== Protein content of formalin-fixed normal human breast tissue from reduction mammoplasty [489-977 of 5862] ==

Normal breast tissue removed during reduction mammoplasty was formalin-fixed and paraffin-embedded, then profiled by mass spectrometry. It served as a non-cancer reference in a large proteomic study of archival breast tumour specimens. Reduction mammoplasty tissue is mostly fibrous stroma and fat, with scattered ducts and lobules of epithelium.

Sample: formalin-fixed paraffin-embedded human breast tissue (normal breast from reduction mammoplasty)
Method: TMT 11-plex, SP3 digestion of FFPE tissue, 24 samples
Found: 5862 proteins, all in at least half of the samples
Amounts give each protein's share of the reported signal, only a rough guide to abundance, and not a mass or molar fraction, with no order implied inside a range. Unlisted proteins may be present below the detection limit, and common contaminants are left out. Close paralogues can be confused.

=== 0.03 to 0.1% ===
Gene name	Name
ACIN1	Apoptotic chromatin condensation inducer in the nucleus
AFG3L2	Mitochondrial inner membrane m-AAA protease component AFG3L2
AKAP12	A-kinase anchor protein 12
AMBP	Protein AMBP
ANPEP	Aminopeptidase N
ANXA11	Annexin A11
ANXA7	Annexin A7
AOC3	Amine oxidase [copper-containing] 3
AP2A1	AP-2 complex subunit alpha-1
APMAP	Adipocyte plasma membrane-associated protein
APOA4	Apolipoprotein A-IV
ARCN1	Coatomer subunit delta
ARHGDIB	Rho GDP-dissociation inhibitor 2
ATP5F1C	ATP synthase F(1) complex subunit gamma, mitochondrial
ATP5PO	ATP synthase peripheral stalk subunit OSCP, mitochondrial
C9	Complement component C9
CCAR2	Cell cycle and apoptosis regulator protein 2
CDC42	Cell division control protein 42 homolog
CHD4	Chromodomain-helicase-DNA-binding protein 4
CMA1	Chymase
CNN1	Calponin-1
CNN3	Calponin-3
COL4A1	Collagen alpha-1(IV) chain
COL5A2	Collagen alpha-2(V) chain
COPB2	Coatomer subunit beta'
COPG1	Coatomer subunit gamma-1
CORO1C	Coronin-1C
CPNE3	Copine-3
CRYZ	Quinone oxidoreductase
CS	Citrate synthase, mitochondrial
CSDE1	Cold shock domain-containing protein E1
CTNND1	Catenin delta-1
DARS1	Aspartate--tRNA ligase, cytoplasmic
DCTN1	Dynactin subunit 1
DECR1	2,4-dienoyl-CoA reductase [(3E)-enoyl-CoA-producing], mitochondrial
DNM2	Dynamin-2
EEA1	Early endosome antigen 1
EEF1D	Elongation factor 1-delta
EFTUD2	116 kDa U5 small nuclear ribonucleoprotein component
EHD4	EH domain-containing protein 4
EIF2S2	Eukaryotic translation initiation factor 2 subunit 2
EIF3B	Eukaryotic translation initiation factor 3 subunit B
EIF4B	Eukaryotic translation initiation factor 4B
EIF5B	Eukaryotic translation initiation factor 5B
ETFA	Electron transfer flavoprotein subunit alpha, mitochondrial
ETFB	Electron transfer flavoprotein subunit beta
FABP5	Fatty acid-binding protein 5
FH	Fumarate hydratase, mitochondrial
FLNC	Filamin-C
FUBP1	Far upstream element-binding protein 1
FUS	RNA-binding protein FUS
GFPT1	Glutamine--fructose-6-phosphate aminotransferase [isomerizing] 1
GMPS	GMP synthase [glutamine-hydrolyzing]
GSTM3	Glutathione S-transferase Mu 3
HCFC1	Host cell factor 1
HMGB2	High mobility group protein B2
HMGN1	Non-histone chromosomal protein HMG-14
HNRNPDL	Heterogeneous nuclear ribonucleoprotein D-like
HRG	Histidine-rich glycoprotein
HSD17B10	3-hydroxyacyl-CoA dehydrogenase type-2
IARS1	Isoleucine--tRNA ligase, cytoplasmic
IARS2	Isoleucine--tRNA ligase, mitochondrial
IFI16	Gamma-interferon-inducible protein 16
IGHV1-69	Immunoglobulin heavy variable 1-69
IGKV3-20	Immunoglobulin kappa variable 3-20
ITGA6	Integrin alpha-6
JUP	Junction plakoglobin
KPNB1	Importin subunit beta-1
LAMB1	Laminin subunit beta-1
LARS1	Leucine--tRNA ligase, cytoplasmic
LGALS3BP	Galectin-3-binding protein
LONP1	Lon protease homolog, mitochondrial
LRRC47	Leucine-rich repeat-containing protein 47
LRRC59	Leucine-rich repeat-containing protein 59
MACF1	Microtubule-actin cross-linking factor 1, isoforms 1/2/3/4/5
MCAM	Cell surface glycoprotein MUC18
MTA2	Metastasis-associated protein MTA2
MYH14	Myosin-14
MYL12B	Myosin regulatory light chain 12B
MYO6	Unconventional myosin-VI
NOP56	Nucleolar protein 56
NSF	Vesicle-fusing ATPase
PAICS	Bifunctional phosphoribosylaminoimidazole carboxylase/phosphoribosylaminoimidazole succinocarboxamide synthetase
PALLD	Palladin
PGM5	Phosphoglucomutase-like protein 5
PLIN3	Perilipin-3
PML	Protein PML
PRKAR1A	cAMP-dependent protein kinase type I-alpha regulatory subunit
PRPF6	Pre-mRNA-processing factor 6
PSIP1	PC4 and SFRS1-interacting protein
PSMC1	26S proteasome regulatory subunit 4
PSMC3	26S proteasome regulatory subunit 6A
PSMD1	26S proteasome non-ATPase regulatory subunit 1
PSMD2	26S proteasome non-ATPase regulatory subunit 2
PSMD3	26S proteasome non-ATPase regulatory subunit 3
RAB11B	Ras-related protein Rab-11B
RAB2A	Ras-related protein Rab-2A
RAB5C	Ras-related protein Rab-5C
RAC1	Ras-related C3 botulinum toxin substrate 1
RARS1	Arginine--tRNA ligase, cytoplasmic
RBM14	RNA-binding protein 14
RCC2	Protein RCC2
RNF213	E3 ubiquitin-protein ligase RNF213
RPA1	Replication protein A 70 kDa DNA-binding subunit
RPL15	Large ribosomal subunit protein eL15
RPL17	Large ribosomal subunit protein uL22
RPL19	Large ribosomal subunit protein eL19
RPL21	Large ribosomal subunit protein eL21
RPL26	Large ribosomal subunit protein uL24
RPL27A	Large ribosomal subunit protein uL15
RPL30	Large ribosomal subunit protein eL30
RPL31	Large ribosomal subunit protein eL31
RPL35	Large ribosomal subunit protein uL29
RPL35A	Large ribosomal subunit protein eL33
RPL9	Large ribosomal subunit protein uL6
RPS17	Small ribosomal subunit protein eS17
RPS23	Small ribosomal subunit protein uS12
RPS7	Small ribosomal subunit protein eS7
RSL1D1	Ribosomal L1 domain-containing protein 1
S100A11	Protein S100-A11
S100A6	Protein S100-A6
SAFB	Scaffold attachment factor B1
SARS1	Serine--tRNA ligase, cytoplasmic
SHMT2	Serine hydroxymethyltransferase, mitochondrial
SMARCA5	SWI/SNF-related matrix-associated actin-dependent regulator of chromatin subfamily A member 5
SNX2	Sorting nexin-2
SRRM2	Serine/arginine repetitive matrix protein 2
SRRT	Serrate RNA effector molecule homolog
SRSF3	Serine/arginine-rich splicing factor 3
SSRP1	FACT complex subunit SSRP1
SUPT16H	FACT complex subunit SPT16
SYNM	Synemin
TARS1	Threonine--tRNA ligase 1, cytoplasmic
TNKS1BP1	182 kDa tankyrase-1-binding protein
TPM2	Tropomyosin beta chain
TXN	Thioredoxin
TXNDC5	Thioredoxin domain-containing protein 5
U2AF2	Splicing factor U2AF 65 kDa subunit
UGDH	UDP-glucose 6-dehydrogenase
UGGT1	UDP-glucose:glycoprotein glucosyltransferase 1
USP5	Ubiquitin carboxyl-terminal hydrolase 5
VWF	von Willebrand factor
XPO1	Exportin-1
YARS1	Tyrosine--tRNA ligase, cytoplasmic
YWHAB	14-3-3 protein beta/alpha

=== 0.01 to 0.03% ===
Symbol	Description
ABCE1	ATP-binding cassette sub-family E member 1
ABCF1	ATP-binding cassette sub-family F member 1
ACOT1	Acyl-coenzyme A thioesterase 1
ACTR1A	Alpha-centractin
ACTR2	Actin-related protein 2
AGR2	Anterior gradient protein 2 homolog
AGRN	Agrin
AIFM1	Apoptosis-inducing factor 1, mitochondrial
AK1	Adenylate kinase isoenzyme 1
AK2	Adenylate kinase 2, mitochondrial
AK3	GTP:AMP phosphotransferase AK3, mitochondrial
AKR1B1	Aldo-keto reductase family 1 member B1
AKR1C3	Aldo-keto reductase family 1 member C3
AKR7A2	Aflatoxin B1 aldehyde reductase member 2
ALDH18A1	Delta-1-pyrroline-5-carboxylate synthase
ALDH4A1	Delta-1-pyrroline-5-carboxylate dehydrogenase, mitochondrial
ALDH6A1	Methylmalonate-semialdehyde/malonate-semialdehyde dehydrogenase [acylating], mitochondrial
ALDOC	Fructose-bisphosphate aldolase C
ANP32A	Acidic leucine-rich nuclear phosphoprotein 32 family member A
AP2M1	AP-2 complex subunit mu
AP3B1	AP-3 complex subunit beta-1
APEH	Acylamino-acid-releasing enzyme
API5	Apoptosis inhibitor 5
APOA2	Apolipoprotein A-II
APOH	Beta-2-glycoprotein 1
ARHGAP1	Rho GTPase-activating protein 1
ARPC1B	Actin-related protein 2/3 complex subunit 1B
ASAH1	Acid ceramidase
ASS1	Argininosuccinate synthase
ATAD3A	ATPase family AAA domain-containing protein 3A
ATL3	Atlastin-3
ATP6V1A	V-type proton ATPase catalytic subunit A
ATP6V1B2	V-type proton ATPase subunit B, brain isoform
BAZ1B	Tyrosine-protein kinase BAZ1B
BCLAF1	Bcl-2-associated transcription factor 1
BLVRA	Biliverdin reductase A
BLVRB	Flavin reductase (NADPH)
BPNT1	3'(2'),5'-bisphosphate nucleotidase 1
BTF3	Transcription factor BTF3
C4BPA	C4b-binding protein alpha chain
CAD	Multifunctional protein CAD
CALM3	Calmodulin-3
CALU	Calumenin
CAPRIN1	Caprin-1
CAPZA1	F-actin-capping protein subunit alpha-1
CARS1	Cysteine--tRNA ligase, cytoplasmic
CBX3	Chromobox protein homolog 3
CCAR1	Cell division cycle and apoptosis regulator protein 1
CCDC124	Coiled-coil domain-containing protein 124
CD163	Scavenger receptor cysteine-rich type 1 protein M130
CD44	CD44 antigen
CDC37	Hsp90 co-chaperone Cdc37
CDC5L	Cell division cycle 5-like protein
CHCHD3	MICOS complex subunit MIC19
CKAP5	Cytoskeleton-associated protein 5
CKB	Creatine kinase B-type
CLIC1	Chloride intracellular channel protein 1
CMAS	N-acylneuraminate cytidylyltransferase
CNN2	Calponin-2
CNP	2',3'-cyclic-nucleotide 3'-phosphodiesterase
COLGALT1	Procollagen galactosyltransferase 1
COPB1	Coatomer subunit beta
CORO1B	Coronin-1B
CPSF6	Cleavage and polyadenylation specificity factor subunit 6
CRABP1	Cellular retinoic acid-binding protein 1
CTNNB1	Catenin beta-1
CYFIP1	Cytoplasmic FMR1-interacting protein 1
DCTN2	Dynactin subunit 2
DCXR	L-xylulose reductase
DDAH2	Putative hydrolase DDAH2
DDOST	Dolichyl-diphosphooligosaccharide--protein glycosyltransferase 48 kDa subunit
DDX23	Probable ATP-dependent RNA helicase DDX23
DDX42	ATP-dependent RNA helicase DDX42
DEK	Protein DEK
DKC1	H/ACA ribonucleoprotein complex subunit DKC1
DLAT	Dihydrolipoyllysine-residue acetyltransferase component of pyruvate dehydrogenase complex, mitochondrial
DLST	Dihydrolipoyllysine-residue succinyltransferase component of 2-oxoglutarate dehydrogenase complex, mitochondrial
DNAJB1	DnaJ homolog subfamily B member 1
DNM1L	Dynamin-1-like protein
DPP3	Dipeptidyl peptidase 3
EEF1B2	Elongation factor 1-beta
EFEMP1	EGF-containing fibulin-like extracellular matrix protein 1
EHD1	EH domain-containing protein 1
EIF1AX	Eukaryotic translation initiation factor 1A, X-chromosomal
EIF2S1	Eukaryotic translation initiation factor 2 subunit 1
EIF2S3	Eukaryotic translation initiation factor 2 subunit 3
EIF3D	Eukaryotic translation initiation factor 3 subunit D
EIF3H	Eukaryotic translation initiation factor 3 subunit H
EIF3L	Eukaryotic translation initiation factor 3 subunit L
EIF4A3	Eukaryotic initiation factor 4A-III
EIF4G2	Eukaryotic translation initiation factor 4 gamma 2
EIF5A	Eukaryotic translation initiation factor 5A-1
ELAVL1	ELAV-like protein 1
EMILIN1	EMILIN-1
EML4	Echinoderm microtubule-associated protein-like 4
ERLIN2	Erlin-2
ERP29	Endoplasmic reticulum resident protein 29
ETF1	Eukaryotic peptide chain release factor subunit 1
FAM120A	Constitutive coactivator of PPAR-gamma-like protein 1
FARSB	Phenylalanine--tRNA ligase beta subunit
FAU	Ubiquitin-like FUBI-ribosomal protein eS30 fusion protein
FBLN2	Fibulin-2
FERMT3	Fermitin family homolog 3
FKBP3	Peptidyl-prolyl cis-trans isomerase FKBP3
GARS1	Glycine--tRNA ligase
GBP1	Guanylate-binding protein 1
GLO1	Lactoylglutathione lyase
GLOD4	Glyoxalase domain-containing protein 4
GNA11	Guanine nucleotide-binding protein subunit alpha-11
GNAS	Guanine nucleotide-binding protein G(s) subunit alpha isoforms XLas
GPD2	Glycerol-3-phosphate dehydrogenase, mitochondrial
GSPT1	Eukaryotic peptide chain release factor GTP-binding subunit ERF3A
GSR	Glutathione reductase, mitochondrial
GSS	Glutathione synthetase
GSTO1	Glutathione S-transferase omega-1
GUSB	Beta-glucuronidase
HARS1	Histidine--tRNA ligase, cytoplasmic
HBD	Hemoglobin subunit delta
HDGFL2	Hepatoma-derived growth factor-related protein 2
HEXB	Beta-hexosaminidase subunit beta
HLA-A	HLA class I histocompatibility antigen, A alpha chain
HMGA1	High mobility group protein HMG-I/HMG-Y
HNRNPA0	Heterogeneous nuclear ribonucleoprotein A0
HSD17B4	Peroxisomal multifunctional enzyme type 2
HSPH1	Heat shock protein 105 kDa
IGF2R	Cation-independent mannose-6-phosphate receptor
IGHA2	Immunoglobulin heavy constant alpha 2
IGHG4	Immunoglobulin heavy constant gamma 4
IGHV1-2	Immunoglobulin heavy variable 1-2
IGHV3-74	Immunoglobulin heavy variable 3-74
IGHV5-51	Immunoglobulin heavy variable 5-51
ILK	Scaffold protein ILK
IMPDH2	Inosine-5'-monophosphate dehydrogenase 2
IQGAP2	Ras GTPase-activating-like protein IQGAP2
ITGAV	Integrin alpha-V
ITGB4	Integrin beta-4
KARS1	Lysine--tRNA ligase
KHDRBS1	KH domain-containing, RNA-binding, signal transduction-associated protein 1
LAMA4	Laminin subunit alpha-4
LAMA5	Laminin subunit alpha-5
LARP1	La-related protein 1
LGALS3	Galectin-3
LIMS1	LIM and senescent cell antigen-like-containing domain protein 1
LIPE	Hormone-sensitive lipase
LMAN1	Protein ERGIC-53
LMAN2	Vesicular integral-membrane protein VIP36
LMCD1	LIM and cysteine-rich domains protein 1
LUC7L2	Putative RNA-binding protein Luc7-like 2
MAGED2	Melanoma-associated antigen D2
MARCKS	Myristoylated alanine-rich C-kinase substrate
MARS1	Methionine--tRNA ligase, cytoplasmic
MAT2A	S-adenosylmethionine synthase isoform type-2
MCCC2	Methylcrotonoyl-CoA carboxylase beta chain, mitochondrial
MCM2	DNA replication licensing factor MCM2
MCM3	DNA replication licensing factor MCM3
MCM4	DNA replication licensing factor MCM4
MCM5	DNA replication licensing factor MCM5
MCM6	DNA replication licensing factor MCM6
MCM7	DNA replication licensing factor MCM7
MKI67	Proliferation marker protein Ki-67
MOGS	Mannosyl-oligosaccharide glucosidase
MRC2	C-type mannose receptor 2
MRE11	Double-strand break repair protein MRE11
MSH2	DNA mismatch repair protein Msh2
MVP	Major vault protein
MX1	Interferon-induced GTP-binding protein Mx1
MYBBP1A	Myb-binding protein 1A
MYO1B	Unconventional myosin-Ib
MYO1D	Unconventional myosin-Id
NAA15	N-alpha-acetyltransferase 15, NatA auxiliary subunit
NACA	Nascent polypeptide-associated complex subunit alpha
NAGK	N-acetyl-D-glucosamine kinase
NAMPT	Nicotinamide phosphoribosyltransferase
NAP1L4	Nucleosome assembly protein 1-like 4
NASP	Nuclear autoantigenic sperm protein
NCKAP1	Nck-associated protein 1
NDUFS1	NADH-ubiquinone oxidoreductase 75 kDa subunit, mitochondrial
NES	Nestin
NIT2	Omega-amidase NIT2
NNT	NAD(P) transhydrogenase, mitochondrial
NOP2	28S rRNA (cytosine(4447)-C(5))-methyltransferase
NOP58	Nucleolar protein 58
NQO1	NAD(P)H dehydrogenase [quinone] 1
NSUN2	RNA cytosine C(5)-methyltransferase NSUN2
NUCKS1	Nuclear ubiquitous casein and cyclin-dependent kinase substrate 1
NUDC	Nuclear migration protein nudC
OAS3	2'-5'-oligoadenylate synthase 3
OLA1	Obg-like ATPase 1
OLFML1	Olfactomedin-like protein 1
ORM1	Alpha-1-acid glycoprotein 1
ORM2	Alpha-1-acid glycoprotein 2
OXCT1	Succinyl-CoA:3-ketoacid coenzyme A transferase 1, mitochondrial
PADI2	Protein-arginine deiminase type-2
PARVA	Alpha-parvin
PC	Pyruvate carboxylase, mitochondrial
PCBP2	Poly(rC)-binding protein 2
PCK2	Phosphoenolpyruvate carboxykinase [GTP], mitochondrial
PCOLCE	Procollagen C-endopeptidase enhancer 1
PCYOX1	Prenylcysteine oxidase 1
PDAP1	28 kDa heat- and acid-stable phosphoprotein
PDCD4	Programmed cell death protein 4
PDHA1	Pyruvate dehydrogenase E1 component subunit alpha, somatic form, mitochondrial
PDHB	Pyruvate dehydrogenase E1 component subunit beta, mitochondrial
PDLIM1	PDZ and LIM domain protein 1
PDLIM5	PDZ and LIM domain protein 5
PDLIM7	PDZ and LIM domain protein 7
PDS5B	Sister chromatid cohesion protein PDS5 homolog B
PEPD	Xaa-Pro dipeptidase
PFKL	ATP-dependent 6-phosphofructokinase, liver type
PFKP	ATP-dependent 6-phosphofructokinase, platelet type
PLS3	Plastin-3
PNN	Pinin
POR	NADPH--cytochrome P450 reductase
PPA1	Inorganic pyrophosphatase
PPIF	Peptidyl-prolyl cis-trans isomerase F, mitochondrial
PPP1CA	Serine/threonine-protein phosphatase PP1-alpha catalytic subunit
PPP1R12A	Protein phosphatase 1 regulatory subunit 12A
PREP	Prolyl endopeptidase
PRKACA	cAMP-dependent protein kinase catalytic subunit alpha
PRKAR2A	cAMP-dependent protein kinase type II-alpha regulatory subunit
PRMT1	Protein arginine N-methyltransferase 1
PRPF19	Pre-mRNA-processing factor 19
PRPF40A	Pre-mRNA-processing factor 40 homolog A
PRRC2C	Protein PRRC2C
PRXL2A	Peroxiredoxin-like 2A
PSAP	Prosaposin
PSMA3	Proteasome subunit alpha type-3
PSMA4	Proteasome subunit alpha type-4
PSMA7	Proteasome subunit alpha type-7
PSMC4	26S proteasome regulatory subunit 6B
PSMC5	26S proteasome regulatory subunit 8
PSMC6	26S proteasome regulatory subunit 10B
PSMD11	26S proteasome non-ATPase regulatory subunit 11
PSMD13	26S proteasome non-ATPase regulatory subunit 13
PSME1	Proteasome activator complex subunit 1
PSPC1	Paraspeckle component 1
PUF60	Poly(U)-binding-splicing factor PUF60
PURA	Transcriptional activator protein Pur-alpha
QARS1	Glutamine--tRNA ligase
RAB10	Ras-related protein Rab-10
RAB14	Ras-related protein Rab-14
RAB1B	Ras-related protein Rab-1B
RAD23B	UV excision repair protein RAD23 homolog B
RALA	Ras-related protein Ral-A
RAN	GTP-binding nuclear protein Ran
RBM25	RNA-binding protein 25
RBM39	RNA-binding protein 39
RCC1	Regulator of chromosome condensation
RDX	Radixin
RECQL	ATP-dependent DNA helicase Q1
RNPEP	Aminopeptidase B
RO60	RNA-binding protein RO60
ROCK2	Rho-associated protein kinase 2
RPL11	Large ribosomal subunit protein uL5
RPL22	Large ribosomal subunit protein eL22
RPL27	Large ribosomal subunit protein eL27
RPL29	Large ribosomal subunit protein eL29
RPL36	Large ribosomal subunit protein eL36
RPL36A	Large ribosomal subunit protein eL42
RPS12	Small ribosomal subunit protein eS12
RPS14	Small ribosomal subunit protein uS11
RPS20	Small ribosomal subunit protein uS10
RPS24	Small ribosomal subunit protein eS24
RPS26	Small ribosomal subunit protein eS26
RPS28	Small ribosomal subunit protein eS28
RPS5	Small ribosomal subunit protein uS7
RPSA	Small ribosomal subunit protein uS2
RTRAF	RNA transcription, translation and transport factor protein
RUVBL1	RuvB-like 1
SAE1	SUMO-activating enzyme subunit 1
SARNP	SAP domain-containing ribonucleoprotein
SART1	U4/U6.U5 tri-snRNP-associated protein 1
SART3	Spliceosome associated factor 3, U4/U6 recycling protein
SBDS	Ribosome maturation protein SBDS
SCP2	Sterol carrier protein 2
SDHA	Succinate dehydrogenase [ubiquinone] flavoprotein subunit, mitochondrial
SEC22B	Vesicle-trafficking protein SEC22b
SEC24C	Protein transport protein Sec24C
SEPTIN11	Septin-11
SERPINB1	Leukocyte elastase inhibitor
SERPINB6	Serpin B6
SERPING1	Plasma protease C1 inhibitor
SET	Protein SET
SF3A1	Splicing factor 3A subunit 1
SF3A3	Splicing factor 3A subunit 3
SH3PXD2B	SH3 and PX domain-containing protein 2B
SLC25A3	Solute carrier family 25 member 3
SLC4A1	Band 3 anion transport protein
SLK	STE20-like serine/threonine-protein kinase
SNRPB	Small nuclear ribonucleoprotein-associated proteins B and B'
SNX6	Sorting nexin-6
SOD1	Superoxide dismutase [Cu-Zn]
SOD2	Superoxide dismutase [Mn], mitochondrial
SON	Protein SON
SORBS1	Sorbin and SH3 domain-containing protein 1
SORBS2	Sorbin and SH3 domain-containing protein 2
SQOR	Sulfide:quinone oxidoreductase, mitochondrial
SRP14	Signal recognition particle 14 kDa protein
SRP68	Signal recognition particle subunit SRP68
SRP72	Signal recognition particle subunit SRP72
SRSF6	Serine/arginine-rich splicing factor 6
STAT3	Signal transducer and activator of transcription 3
STMN1	Stathmin
STRAP	Serine-threonine kinase receptor-associated protein
SUCLA2	Succinate--CoA ligase [ADP-forming] subunit beta, mitochondrial
SUCLG1	Succinate--CoA ligase [ADP/GDP-forming] subunit alpha, mitochondrial
SUCLG2	Succinate--CoA ligase [GDP-forming] subunit beta, mitochondrial
SWAP70	Switch-associated protein 70
TCERG1	Transcription elongation regulator 1
TES	Testin
TFAM	Transcription factor A, mitochondrial
TGM2	Protein-glutamine gamma-glutamyltransferase 2
TJP2	Tight junction protein 2
TLN2	Talin-2
TMEM109	Voltage-gated monoatomic cation channel TMEM109
TMEM43	Transmembrane protein 43
TMPO	Lamina-associated polypeptide 2, isoform alpha
TNS1	Tensin-1
TOMM70	Mitochondrial import receptor subunit TOM70
TOR1AIP1	Torsin-1A-interacting protein 1
TPD52L2	Tumor protein D54
TRA2B	Transformer-2 protein homolog beta
TRAP1	Heat shock protein 75 kDa, mitochondrial
TRIM25	E3 ubiquitin/ISG15 ligase TRIM25
TTR	Transthyretin
TUBA1A	Tubulin alpha-1A chain
TYMP	Thymidine phosphorylase
UBA2	SUMO-activating enzyme subunit 2
UBA6	Ubiquitin-like modifier-activating enzyme 6
UBR4	E3 ubiquitin-protein ligase UBR4
UBTF	Nucleolar transcription factor 1
UFL1	E3 UFM1-protein ligase 1
UPF1	Regulator of nonsense transcripts 1
UQCRC1	Cytochrome b-c1 complex subunit 1, mitochondrial
USP14	Ubiquitin carboxyl-terminal hydrolase 14
USP7	Ubiquitin carboxyl-terminal hydrolase 7
UTRN	Utrophin
VAT1	Synaptic vesicle membrane protein VAT-1 homolog
VPS35	Vacuolar protein sorting-associated protein 35
WARS1	Tryptophan--tRNA ligase, cytoplasmic
YWHAQ	14-3-3 protein theta
ZC3HAV1	Zinc finger CCCH-type antiviral protein 1
ZNF638	Zinc finger protein 638
ZYX	Zyxin